## transmembrane protein (At4g13220) in Arabidopsis thaliana

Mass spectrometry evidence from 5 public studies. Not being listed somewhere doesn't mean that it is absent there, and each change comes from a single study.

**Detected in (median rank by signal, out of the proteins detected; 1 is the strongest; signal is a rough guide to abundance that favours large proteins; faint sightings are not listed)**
* rosette: no. 3100 of 4600 (2 studies, 2500 to 3600)
* whole plant: no. 4200 of 7300 (2 studies, 2100 to 6200)

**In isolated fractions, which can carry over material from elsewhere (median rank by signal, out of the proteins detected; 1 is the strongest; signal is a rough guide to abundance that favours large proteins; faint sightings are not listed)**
* shoot, thylakoids: no. 760 of 2600 (1 study)